# PYG7 – Tetratricopeptide repeat domain-containing protein PYG7, chloroplastic, Arabidopsis thaliana [B9DHG0]

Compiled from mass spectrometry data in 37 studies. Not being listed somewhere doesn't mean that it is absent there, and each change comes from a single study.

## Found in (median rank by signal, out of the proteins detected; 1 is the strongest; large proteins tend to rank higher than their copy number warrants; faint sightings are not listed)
- whole plant [rank 1200 of 4600 (5 studies, 770 to 3400)]
- shoot [rank 1500 of 4400 (5 studies, 1200 to 3100)]
- seedling [rank 1500 of 3800 (13 studies, middle half 1100 to 2200)]
- leaf [rank 1300 of 2600 (8 studies, middle half 1100 to 1700)]
- rosette [rank 1700 of 4600 (2 studies, 1500 to 1900)]

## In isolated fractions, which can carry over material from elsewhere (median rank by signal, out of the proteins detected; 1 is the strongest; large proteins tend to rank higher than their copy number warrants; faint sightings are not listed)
- chloroplasts [rank 140 of 3700 (1 study)]
- leaf, thylakoid membranes [rank 260 of 1100 (3 studies, 200 to 350)]
- shoot, thylakoids [rank 430 of 2600 (1 study)]

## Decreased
- pNHP1 line vs wild type [leaves of 28-day-old Arabidopsis thaliana plants]: 1.6× (n=3)
- pNHP2 line vs wild type [leaves of 28-day-old Arabidopsis thaliana plants]: 2.1× (n=3)
- bpg2 mutant with heterozygous uS10c deletion vs wild type [3-day-old Arabidopsis thaliana seedlings]: 1.9× (n=3)
- 150 mM NaCl for 2 days vs untreated, in Col-0 [seedlings of Arabidopsis thaliana Col-0]: 2.3× (n=3)
- lincomycin vs untreated, in gun1-102 mutant [6-day-old Arabidopsis thaliana gun1-102 mutant seedlings]: 3× (n=3)
- var1-1 mutant vs wild type, under cold stress at 12 °C [whole Arabidopsis thaliana plants]: 2.5× (n=3)
- nitrogen starvation vs control with nitrogen [Arabidopsis thaliana Col-0 plants]: 7.8× (n=4)
- nitrogen starvation vs control with nitrogen, in atg7 knockout [Arabidopsis thaliana plants]: quantified only in atg7 control (n=4)
- nitrogen starvation vs control with nitrogen, in atg8 nine-gene mutant [Arabidopsis thaliana plants]: quantified only in atg8 control (n=4)